Title: Similar to human chromosome 6 open reading frame 132 (C9h6orf132), Rattus norvegicus

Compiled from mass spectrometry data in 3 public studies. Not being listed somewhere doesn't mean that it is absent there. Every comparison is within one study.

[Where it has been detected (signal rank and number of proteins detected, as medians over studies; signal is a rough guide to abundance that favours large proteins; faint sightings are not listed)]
- submandibular gland: #1600 of 4700 (1 study)
- INS-1E cells: #3200 of 10000 (1 study)

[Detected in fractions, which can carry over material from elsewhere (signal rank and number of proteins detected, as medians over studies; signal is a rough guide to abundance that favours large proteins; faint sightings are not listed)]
- INS-1E cells, membranes: #2000 of 9300 (1 study)

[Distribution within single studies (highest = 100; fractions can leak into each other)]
- fractions of INS-1E cells: membranes 100, whole 50, nucleus 42, cytoplasm 42

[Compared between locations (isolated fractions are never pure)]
- cytoplasm vs total lysate — Rattus norvegicus INS-1E cells — 1.5× lower (n=3)
- membrane fraction vs total lysate — Rattus norvegicus INS-1E cells — 1.6× higher (n=3)

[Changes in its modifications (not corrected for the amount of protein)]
- S984 phosphorylation (D3ZVE5): DNP vs untreated — differentiated rat L6 myotubes — 1.8× lower (n=4)